# Salmo salar RS4 – 40S ribosomal protein S4

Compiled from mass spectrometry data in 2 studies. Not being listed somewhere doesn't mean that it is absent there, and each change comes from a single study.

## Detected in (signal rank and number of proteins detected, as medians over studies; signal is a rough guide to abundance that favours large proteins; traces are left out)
• pituitary gland | no. 130 of 9400 (1 study)
• skin mucus | no. 140 of 860 (1 study)
• telencephalon | no. 490 of 9700 (1 study)
• optic tectum | no. 960 of 9400 (1 study)
• medulla oblongata | no. 1000 of 9100 (1 study)
• cerebellum | no. 1800 of 9300 (1 study)